PP_4594, Cystathionine gamma-synthase in Pseudomonas putida

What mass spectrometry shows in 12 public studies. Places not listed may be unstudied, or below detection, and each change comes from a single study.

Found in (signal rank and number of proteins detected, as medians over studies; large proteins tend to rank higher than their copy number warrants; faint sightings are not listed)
- cultured cells	no. 1300 of 2000 (11 studies, middle half 1100 to 1300)

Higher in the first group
- Pseudomonas putida KT2440 wild-type strain cultures; acetate vs glucose as carbon source: 2.1× (n=3)
- Pseudomonas putida KT2440 CRISPRi strains engineered for isoprenol production; CRISPRi PP_0368+PP_0528+PP_0812 vs control strain: 2.5× (n=3)
- Pseudomonas putida KT2440 CRISPRi strains engineered for isoprenol production; CRISPRi PP_0368+PP_0751+PP_0812 vs control strain: 2.2× (n=3)
- Pseudomonas putida KT2440 CRISPRi strains engineered for isoprenol production; CRISPRi PP_0368+PP_0751+PP_0813 vs control strain: 2.2× (n=3)
- Pseudomonas putida KT2440 CRISPRi strains engineered for isoprenol production; CRISPRi PP_0368+PP_0812+PP_0814 vs control strain: 2.2× (n=3); this study has 3 more such comparisons
- genome-reduced Pseudomonas putida KT2440 SEM1.4 cells grown on acetate minimal medium; acetate-evolved clone vs parental strain, both grown in 100 mM acetate: 1.8× (n=4)
- genome-reduced Pseudomonas putida KT2440 SEM1.4 cells grown on acetate minimal medium; gacA E197K and fabB L77P double mutant vs parental strain, both grown in 100 mM acetate: 1.8× (n=4)

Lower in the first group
- engineered Pseudomonas putida KT2440 strain grown in M9 minimal medium; p-coumarate added to D-alanine and L-malate vs D-alanine and L-malate alone: 2.2× (n=3)